Cyclin-dependent kinases regulatory subunit (cks-1) in Caenorhabditis elegans

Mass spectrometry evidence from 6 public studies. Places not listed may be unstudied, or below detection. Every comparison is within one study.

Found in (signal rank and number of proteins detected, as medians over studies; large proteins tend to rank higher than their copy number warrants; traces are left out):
  whole body	no. 1900 of 5100 (3 studies, 1800 to 3500)
  whole animal	no. 4000 of 6000 (1 study)

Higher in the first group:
  adult day 12 vs adult day 2, both control RNAi, in whole adult Caenorhabditis elegans worms fed E. coli HT115: 1.8x (n=5)

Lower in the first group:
  ncl-1 RNAi vs control RNAi at adult day 12, in whole adult Caenorhabditis elegans worms fed E. coli HT115: 1.6x (n=5)
  metformin (100 mM) vs untreated, in wild-type worms, in whole wild-type Caenorhabditis elegans worms grown on E. coli: 1.8x (n=3)